Title: Fucitol

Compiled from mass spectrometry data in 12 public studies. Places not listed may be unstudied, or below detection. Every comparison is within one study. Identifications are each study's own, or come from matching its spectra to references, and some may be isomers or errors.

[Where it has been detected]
urine (Homo sapiens) — 3 studies
blood plasma (Homo sapiens) — 2 studies
cultured cells (Beauveria bassiana) — 1 study
fruit (Eriobotrya japonica) — 1 study
intestinal lumen (Homo sapiens) — 1 study
stool (Homo sapiens) — 1 study
feces (Mus musculus) — 1 study
cecal contents (Mus musculus) — 1 study
cecal contents (Mus musculus with Eggerthella lenta) — 1 study
large intestine contents (Mus musculus) — 1 study
large intestine contents (Mus musculus with Eggerthella lenta) — 1 study
small intestine contents (Mus musculus) — 1 study
small intestine contents (Mus musculus with Eggerthella lenta) — 1 study
extensor digitorum longus muscle (Mus musculus) — 1 study
soleus muscle (Mus musculus) — 1 study
blood serum (Mus musculus) — 1 study
fruit (Prunus armeniaca) — 1 study